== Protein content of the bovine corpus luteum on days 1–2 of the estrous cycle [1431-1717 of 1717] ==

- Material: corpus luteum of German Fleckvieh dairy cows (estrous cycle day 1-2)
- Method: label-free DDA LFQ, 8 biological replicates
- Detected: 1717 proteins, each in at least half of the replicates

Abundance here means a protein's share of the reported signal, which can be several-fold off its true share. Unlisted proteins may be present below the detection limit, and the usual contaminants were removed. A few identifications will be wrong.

- SEC11A, Signal peptidase complex catalytic subunit SEC11A	16 ppm
- DDX39A, RNA helicase	16 ppm
- AIMP2, Aminoacyl tRNA synthase complex-interacting multifunctional protein 2	16 ppm
- NDUFA9, NADH dehydrogenase [ubiquinone] 1 alpha subcomplex subunit 9, mitochondrial	16 ppm
- CAD, CAD protein	16 ppm
- IDH3G, Isocitrate dehydrogenase [NAD] subunit gamma, mitochondrial	16 ppm
- RPL35A, Large ribosomal subunit protein eL33	16 ppm
- BUB3, Mitotic checkpoint protein BUB3	16 ppm
- BPNT2, Golgi-resident adenosine 3',5'-bisphosphate 3'-phosphatase	16 ppm
- UBE2M, NEDD8-conjugating enzyme Ubc12	16 ppm
- SRSF9, SFRS9 protein	16 ppm
- WDFY1, WD repeat and FYVE domain-containing protein 1	16 ppm
- NMT1, Glycylpeptide N-tetradecanoyltransferase 1	16 ppm
- UQCR10, Cytochrome b-c1 complex subunit 9	16 ppm
- PPP1R14B, Protein phosphatase 1 regulatory subunit 14	16 ppm
- NDRG2, Protein NDRG2	15 ppm
- ENPP6, Glycerophosphocholine choline phosphodiesterase ENPP6	15 ppm
- SMARCC2, SWI/SNF related, matrix associated, actin dependent regulator of chromatin subfamily c member 2	15 ppm
- DDX19A, ATP-dependent RNA helicase DDX19A	15 ppm
- FTH1, Ferritin heavy chain	15 ppm
- CERS2, Ceramide synthase 2	15 ppm
- CHP1, Calcineurin B homologous protein 1	15 ppm
- NUDT9, NUDT9 protein	15 ppm
- MCM4, DNA replication licensing factor MCM4	15 ppm
- APPL1, Adaptor protein, phosphotyrosine interacting with PH domain and leucine zipper 1	15 ppm
- SRPRB, Signal recognition particle receptor subunit beta	15 ppm
- THYN1, Thymocyte nuclear protein 1	15 ppm
- TMEM120A, Transmembrane protein 120A	15 ppm
- GSDME, Gasdermin E	15 ppm
- USP9X, ubiquitinyl hydrolase 1	15 ppm
- TOMM22, Mitochondrial import receptor subunit TOM22 homolog	15 ppm
- DDX31, ATP-dependent RNA helicase	15 ppm
- DHRS4, Dehydrogenase/reductase SDR family member 4	15 ppm
- DNM2, Dynamin-2	15 ppm
- FETUB, Fetuin-B	15 ppm
- KGD4, Alpha-ketoglutarate dehydrogenase component 4	15 ppm
- CCDC124, Coiled-coil domain-containing protein 124	15 ppm
- VAMP8, Vesicle-associated membrane protein 8	15 ppm
- BLMH, Bleomycin hydrolase	14 ppm
- SRSF10, FUS interacting protein (Serine/arginine-rich) 1	14 ppm
- CNPY3, Protein canopy homolog 3	14 ppm
- ENDOG, Endonuclease G, mitochondrial	14 ppm
- BDH2, Dehydrogenase/reductase SDR family member 6	14 ppm
- NAA10, N-alpha-acetyltransferase 10	14 ppm
- IARS1, isoleucine--tRNA ligase	14 ppm
- PSMD8, 26S proteasome non-ATPase regulatory subunit 8	14 ppm
- PEX19, Peroxisomal biogenesis factor 19	14 ppm
- NCAM1, Neural cell adhesion molecule 1	14 ppm
- AHCYL1, Adenosylhomocysteinase like 1	14 ppm
- CAMK2D, Calcium/calmodulin-dependent protein kinase type II subunit delta	14 ppm
- GPT2, alanine transaminase	14 ppm
- EMILIN1, Elastin microfibril interfacer 1	14 ppm
- SF3B1, Splicing factor 3b subunit 1	14 ppm
- API5, Apoptosis inhibitor 5	14 ppm
- HSPA13, Heat shock 70 kDa protein 13	14 ppm
- RPL8, Large ribosomal subunit protein uL2	14 ppm
- NIPSNAP2, Glioblastoma amplified sequence	14 ppm
- BAG3, BAG cochaperone 3	14 ppm
- TMX2, Thioredoxin-related transmembrane protein 2	14 ppm
- SLC9A1, Sodium/hydrogen exchanger 1	14 ppm
- CATHL2, Cathelicidin-2	14 ppm
- SART3, Spliceosome associated factor 3, U4/U6 recycling protein	14 ppm
- STOML2, Stomatin-like protein 2, mitochondrial	14 ppm
- SYPL1, Synaptophysin like 1	14 ppm
- ITGA1, Integrin subunit alpha 1	13 ppm
- DIABLO, Direct IAP-binding protein with low pI	13 ppm
- PPP6C, Serine/threonine-protein phosphatase	13 ppm
- AHSA1, AHA1, activator of heat shock 90kDa protein ATPase homolog 1 (Yeast)	13 ppm
- PIR, Pirin	13 ppm
- VKORC1, Vitamin K epoxide reductase complex subunit 1	13 ppm
- PDGFRB, Platelet-derived growth factor receptor beta	13 ppm
- AP1B1, AP complex subunit beta	13 ppm
- RPRD1B, Regulation of nuclear pre-mRNA domain-containing protein	13 ppm
- GRAMD1B, GRAM domain containing 1B	13 ppm
- ACADSB, Short/branched chain specific acyl-CoA dehydrogenase, mitochondrial	13 ppm
- USP7, Ubiquitin carboxyl-terminal hydrolase 7	13 ppm
- PICALM, Phosphatidylinositol binding clathrin assembly protein	13 ppm
- STK24, non-specific serine/threonine protein kinase	13 ppm
- NDUFS5, NADH dehydrogenase [ubiquinone] iron-sulfur protein 5	13 ppm
- OSTF1, Osteoclast-stimulating factor 1	13 ppm
- PEF1, Peflin	13 ppm
- RPL32, Large ribosomal subunit protein eL32	13 ppm
- DCTN3, Dynactin subunit 3	13 ppm
- CNP, 2',3'-cyclic-nucleotide 3'-phosphodiesterase	12 ppm
- COPS8, COP9 signalosome complex subunit 8	12 ppm
- PSME3, Proteasome activator complex subunit 3	12 ppm
- SQSTM1, Sequestosome 1	12 ppm
- DDX6, RNA helicase	12 ppm
- NUDT21, Cleavage and polyadenylation specificity factor subunit 5	12 ppm
- AIP, peptidylprolyl isomerase	12 ppm
- DECR1, 2,4-dienoyl-CoA reductase 1	12 ppm
- RAP1GDS1, Rap1 GTPase-GDP dissociation stimulator 1	12 ppm
- TOR1AIP1, Torsin-1A-interacting protein 1	12 ppm
- GPS1, G protein pathway suppressor 1	12 ppm
- SUMF2, Inactive C-alpha-formylglycine-generating enzyme 2	12 ppm
- ACOT7, Acyl-CoA thioesterase 7	12 ppm
- SH3GLB1, Endophilin-B1	12 ppm
- NDUFA13, NADH dehydrogenase [ubiquinone] 1 alpha subcomplex subunit 13	12 ppm
- YARS1, Tyrosine--tRNA ligase, cytoplasmic	12 ppm
- TRMT112, Multifunctional methyltransferase subunit TRM112-like protein	12 ppm
- ILVBL, 2-hydroxyacyl-CoA lyase 2	12 ppm
- RANBP3, RAN binding protein 3	12 ppm
- BAX, Apoptosis regulator BAX	12 ppm
- GFPT1, glutamine--fructose-6-phosphate transaminase (isomerizing)	12 ppm
- PTGES2, Prostaglandin E synthase 2	12 ppm
- DPP7, DPP7 protein	12 ppm
- GPX8, Probable glutathione peroxidase 8	12 ppm
- TOM1, Target of myb1	12 ppm
- CD109, CD109 molecule	12 ppm
- ZC3H15, Zinc finger CCCH domain-containing protein 15	12 ppm
- ADPGK, ADP-dependent glucokinase	12 ppm
- CYRIB, CYFIP-related Rac1 interactor B	12 ppm
- C8B, Complement component C8 beta chain	12 ppm
- NDUFB8, NADH dehydrogenase [ubiquinone] 1 beta subcomplex subunit 8, mitochondrial	12 ppm
- LARS1, leucine--tRNA ligase	12 ppm
- MICU2, EFHA1 protein	12 ppm
- P3H4, Prolyl 3-hydroxylase family member 4 (inactive)	11 ppm
- PPP3CA, Protein phosphatase 3 catalytic subunit alpha	11 ppm
- DNM1L, Dynamin-1-like protein	11 ppm
- LXN, Latexin	11 ppm
- SRSF4, SFRS4 protein	11 ppm
- GCN1, GCN1 activator of EIF2AK4	11 ppm
- TGFB1I1, Transforming growth factor beta-1-induced transcript 1 protein	11 ppm
- HSD11B2, 11-beta-hydroxysteroid dehydrogenase type 2	11 ppm
- EDC4, Enhancer of mRNA-decapping protein 4	11 ppm
- TMX1, Thioredoxin-related transmembrane protein 1	11 ppm
- TJP2, Tight junction protein 2	11 ppm
- MYO6, Unconventional myosin-VI	11 ppm
- BZW2, eIF5-mimic protein 1	11 ppm
- U2AF1, Splicing factor U2AF 35 kDa subunit	11 ppm
- LRRFIP2, Leucine-rich repeat flightless-interacting protein 2	11 ppm
- RNPS1, RNA-binding protein with serine-rich domain 1	11 ppm
- KANK2, KN motif and ankyrin repeat domain-containing protein 2	11 ppm
- ZC3HAV1, Zinc finger CCCH-type containing, antiviral 1	11 ppm
- NOP56, Nucleolar protein 56	11 ppm
- STX12, STX12 protein	11 ppm
- METAP2, Methionine aminopeptidase 2	11 ppm
- TMX3, TMX3 protein	11 ppm
- ATP5MK, ATP synthase F(0) complex subunit k, mitochondrial	11 ppm
- STXBP2, Syntaxin-binding protein 2	11 ppm
- FLOT1, Flotillin-1	11 ppm
- RPA2, Replication factor A protein 2	11 ppm
- PGAM5, Serine/threonine-protein phosphatase PGAM5, mitochondrial	11 ppm
- DPM3, Dolichol-phosphate mannosyltransferase subunit 3	11 ppm
- SRM, Spermidine synthase	10 ppm
- AMY2B, Alpha-amylase	10 ppm
- LACTB, Serine beta-lactamase-like protein LACTB, mitochondrial	10 ppm
- ABCE1, ABCE1 protein	10 ppm
- PMM2, Phosphomannomutase 2	10 ppm
- UBXN4, UBX domain-containing protein 4	10 ppm
- PARP1, Poly [ADP-ribose] polymerase 1	10 ppm
- C1S, Complement C1s subcomponent	10 ppm
- SLC17A5, Solute carrier family 17 member 5	10 ppm
- IMPA1, Inositol monophosphatase 1	10 ppm
- ZW10, ZW10, kinetochore associated, homolog (Drosophila)	9.9 ppm
- SPTLC1, Serine palmitoyltransferase 1	9.9 ppm
- SLC26A11, Sodium-independent sulfate anion transporter	9.9 ppm
- SLC39A14, Metal cation symporter ZIP14	9.9 ppm
- TRIM25, Tripartite motif containing 25	9.8 ppm
- STX7, Syntaxin-7	9.7 ppm
- OLA1, Obg-like ATPase 1	9.7 ppm
- PPP4C, Serine/threonine-protein phosphatase 4 catalytic subunit	9.6 ppm
- ACSS3, Acyl-CoA synthetase short-chain family member 3, mitochondrial	9.6 ppm
- ATP6V1F, V-type proton ATPase subunit F	9.4 ppm
- HMGB3, High mobility group protein B3	9.4 ppm
- BPHL, Biphenyl hydrolase like	9.4 ppm
- SERPINA3-8, Serpin A3-8	9.4 ppm
- SRPRA, Signal recognition particle receptor subunit alpha	9.3 ppm
- REEP5, Receptor expression-enhancing protein 5	9.3 ppm
- CCDC47, PAT complex subunit CCDC47	9.2 ppm
- ATP5IF1, ATPase inhibitor, mitochondrial	9.2 ppm
- ACOX1, Acyl-coenzyme A oxidase	9.2 ppm
- SDF4, 45 kDa calcium-binding protein	9.2 ppm
- NHERF2, Na(+)/H(+) exchange regulatory cofactor NHE-RF	9.2 ppm
- HYPK, Huntingtin interacting protein K	9.1 ppm
- PCYT2, Ethanolamine-phosphate cytidylyltransferase	9.1 ppm
- VTA1, Vacuolar protein sorting-associated protein VTA1 homolog	9.1 ppm
- AOC3, Amine oxidase [copper-containing] 3	9 ppm
- IKBIP, Inhibitor of nuclear factor kappa-B kinase-interacting protein	9 ppm
- PTRH2, Peptidyl-tRNA hydrolase 2, mitochondrial	9 ppm
- ETFDH, Electron transfer flavoprotein-ubiquinone oxidoreductase, mitochondrial	8.9 ppm
- ATXN10, Ataxin-10	8.7 ppm
- USP10, Ubiquitin carboxyl-terminal hydrolase 10	8.7 ppm
- CHMP3, Charged multivesicular body protein 3	8.6 ppm
- ELAPOR1, Endosome-lysosome associated apoptosis and autophagy regulator 1	8.6 ppm
- ATXN2L, Ataxin 2 like	8.6 ppm
- EMC1, ER membrane protein complex subunit 1	8.6 ppm
- ATP2B1, Calcium-transporting ATPase	8.5 ppm
- RAI14, Retinoic acid induced 14	8.5 ppm
- ATP2B4, Plasma membrane calcium-transporting ATPase 4	8.4 ppm
- ITPKA, Kinase	8.4 ppm
- SNRPA1, SNRPA1 protein	8.4 ppm
- DIAPH1, Diaphanous related formin 1	8.4 ppm
- LAMTOR2, Ragulator complex protein LAMTOR2	8.4 ppm
- TMX4, TMX4 protein	8.4 ppm
- PPIH, Peptidyl-prolyl cis-trans isomerase H	8.3 ppm
- PBXIP1, Pre-B-cell leukemia transcription factor-interacting protein 1	8.3 ppm
- TOR1AIP2, TOR1AIP2 protein	8.3 ppm
- PCCB, Propionyl-CoA carboxylase beta chain, mitochondrial	8.3 ppm
- LSM2, U6 snRNA-associated Sm-like protein LSm2	8.3 ppm
- POFUT2, GDP-fucose protein O-fucosyltransferase 2	8.3 ppm
- RPA3, Replication protein A3	8.3 ppm
- TP53BP1, Tumor protein p53 binding protein 1	8.2 ppm
- FBL, Fibrillarin	8.1 ppm
- SRRM2, Serine/arginine repetitive matrix 2	8 ppm
- ASNS, Asparagine synthetase [glutamine-hydrolyzing]	8 ppm
- EPS15L1, EPS15L1 protein	7.9 ppm
- SF3B6, Splicing factor 3B, 14 kDa subunit	7.8 ppm
- GPC6, Glypican 6	7.8 ppm
- MOV10, Putative helicase MOV-10	7.8 ppm
- CCAR1, Cell division cycle and apoptosis regulator 1	7.8 ppm
- AAK1, AP2-associated protein kinase 1	7.8 ppm
- CYFIP1, Cytoplasmic FMR1-interacting protein	7.8 ppm
- SIRT2, NAD-dependent protein deacetylase	7.8 ppm
- NUFIP2, Nuclear FMR1 interacting protein 2	7.7 ppm
- TMA7, Translation machinery-associated protein 7	7.7 ppm
- CARM1, Histone-arginine methyltransferase CARM1	7.7 ppm
- SYNJ2BP, Synaptojanin-2-binding protein	7.6 ppm
- MOGS, Mannosyl-oligosaccharide glucosidase	7.6 ppm
- EML2, EMAP like 2	7.6 ppm
- ATG3, Ubiquitin-like-conjugating enzyme ATG3	7.4 ppm
- TBL2, Transducin (Beta)-like 2	7.4 ppm
- GSS, Glutathione synthetase	7.4 ppm
- ARSB, ARSB protein	7.4 ppm
- ICAM1, Intercellular adhesion molecule 1	7.3 ppm
- PRPSAP1, Phosphoribosyl pyrophosphate synthase-associated protein 1	7.3 ppm
- Q32KM2, Protein C10	7.2 ppm
- SYNPO2, SYNPO2 protein	7.1 ppm
- PDHX, Pyruvate dehydrogenase protein X component	7.1 ppm
- DYNC1LI1, Dynein light intermediate chain	7.1 ppm
- TRIOBP, TRIO and F-actin binding protein	7 ppm
- B4GALT4, Beta-1,4-galactosyltransferase	7 ppm
- ERLEC1, Endoplasmic reticulum lectin	7 ppm
- HIBCH, 3-hydroxyisobutyryl-CoA hydrolase, mitochondrial	7 ppm
- RPL22L1, Ribosomal protein eL22-like	7 ppm
- PRPF8, PRPF8 protein	6.9 ppm
- SF3A2, Splicing factor 3A subunit 2	6.7 ppm
- SF3B5, Splicing factor 3B subunit 5	6.7 ppm
- DHRS7, Dehydrogenase/reductase (SDR family) member 7	6.6 ppm
- USP4, Ubiquitin carboxyl-terminal hydrolase 4	6.6 ppm
- F9, Coagulation factor IX	6.5 ppm
- MAP2K2, Dual specificity mitogen-activated protein kinase kinase 2	6.5 ppm
- FADD, FAS-associated death domain protein	6.5 ppm
- PCNP, PEST proteolytic signal-containing nuclear protein	6.4 ppm
- NCALD, Neurocalcin-delta	6.4 ppm
- PXDN, Peroxidasin	6.4 ppm
- ADRM1, Proteasomal ubiquitin receptor ADRM1	6.3 ppm
- COPZ2, Coatomer subunit zeta	6.3 ppm
- RHOB, Rho-related GTP-binding protein RhoB	6.3 ppm
- SEC62, Translocation protein SEC62	6.3 ppm
- IARS2, isoleucine--tRNA ligase	6.3 ppm
- Q1LZF3, UPF0449 protein C19orf25 homolog	6.3 ppm
- DNAJC10, DnaJ homolog subfamily C member 10	6.3 ppm
- MTX2, Metaxin 2	6.1 ppm
- LIMS1, LIM and senescent cell antigen-like-containing domain protein	6.1 ppm
- MAPK14, Mitogen-activated protein kinase 14	6 ppm
- DPM1, Dolichol-phosphate mannosyltransferase subunit 1	6 ppm
- TMEM30A, Cell cycle control protein 50A	6 ppm
- A0A3Q1N173, PDZ domain-containing protein	5.9 ppm
- FAM120A, Constitutive coactivator of PPAR-gamma-like protein 1	5.9 ppm
- CD2BP2, CD2 cytoplasmic tail binding protein 2	5.8 ppm
- CSNK2A2, Casein kinase II subunit alpha'	5.8 ppm
- MYO1B, Myosin IB	5.7 ppm
- MTX1, Metaxin-1	5.5 ppm
- CMAS, N-acylneuraminate cytidylyltransferase	5.4 ppm
- EIF4G2, Eukaryotic translation initiation factor 4 gamma 2	5.3 ppm
- TBC1D15, TBC1 domain family member 15	5.3 ppm
- ROCK2, Rho-associated protein kinase 2	5.2 ppm
- RBM25, RNA binding motif protein 25	5.2 ppm
- ABCF1, ATP binding cassette subfamily F member 1	5.2 ppm
- STRN3, Striatin-3	5.2 ppm
- NCKAP1, Nck-associated protein 1	5 ppm
- CDH11, Cadherin 11	4.9 ppm
- DNAJC7, DnaJ heat shock protein family (Hsp40) member C7	4.9 ppm
- ECPAS, Ecm29 proteasome adaptor and scaffold	4.8 ppm
- ZNF428, Zinc finger protein 428	4.6 ppm
- SNTB2, Syntrophin beta 2	4.5 ppm
- TMED1, Transmembrane emp24 domain-containing protein 1	4.4 ppm
- DNAJC3, DnaJ homolog subfamily C member 3	4.3 ppm
- SH3PXD2B, SH3 and PX domains 2B	4.2 ppm
- CLIP2, CAP-Gly domain containing linker protein 2	4.1 ppm
- IFIT5, Interferon-induced protein with tetratricopeptide repeats 5	4 ppm
- EEA1, Early endosome antigen 1	3.9 ppm
- SKIC3, Tetratricopeptide repeat domain 37	3.9 ppm
- ADAM9, ADAM metallopeptidase domain 9	3.6 ppm
- SLC3A2, Solute carrier family 3 member 2	3.5 ppm
- MBL, Mannose-binding protein C	3.2 ppm